GPA2 Guanine nucleotide-binding protein subunit alpha, Candida albicans

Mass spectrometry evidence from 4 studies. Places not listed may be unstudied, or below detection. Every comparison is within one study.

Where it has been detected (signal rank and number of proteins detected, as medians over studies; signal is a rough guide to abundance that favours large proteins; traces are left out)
- cultured cells; no. 1900 of 3600 (3 studies, 910 to 2000)
- bone marrow-derived macrophages (Mus musculus with Candida albicans); no. 3400 of 9300 (1 study)

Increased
- Lee medium vs YNB minimal medium [Candida albicans SC5314 cells]: 4.8× (n=4)